**Cavia porcellus AKR1B1, Aldo_ket_red domain-containing protein [H0UVV9]**

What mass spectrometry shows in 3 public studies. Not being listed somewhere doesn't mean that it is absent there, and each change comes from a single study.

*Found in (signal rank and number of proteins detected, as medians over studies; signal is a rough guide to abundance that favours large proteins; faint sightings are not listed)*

* cochlea | #95 of 1300 (1 study)
* sclera | #240 of 6100 (1 study)
* choroid | #300 of 6700 (1 study)
* retina | #340 of 6600 (1 study)

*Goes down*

* left ventricle free wall of guinea pig hearts; aortic constriction plus isoproterenol heart failure vs sham control: 1.7x (n=4)